**SAUSA300_2288 ABC transporter, ATP-binding protein in Staphylococcus aureus**

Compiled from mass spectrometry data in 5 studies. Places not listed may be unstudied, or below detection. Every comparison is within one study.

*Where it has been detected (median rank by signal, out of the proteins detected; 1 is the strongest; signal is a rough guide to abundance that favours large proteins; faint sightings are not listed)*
  cultured cells  no. 710 of 1500 (5 studies, 620 to 880)

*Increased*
  Staphylococcus aureus USA300 JE2 cultures in BHI broth | cefazolin (16 µg/mL) vs untreated | 1.7-fold (n=3)

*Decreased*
  Staphylococcus aureus USA300 Lac (JE2) cells | 6 µM L15 (5 h) vs DMSO | 1.7-fold (n=4)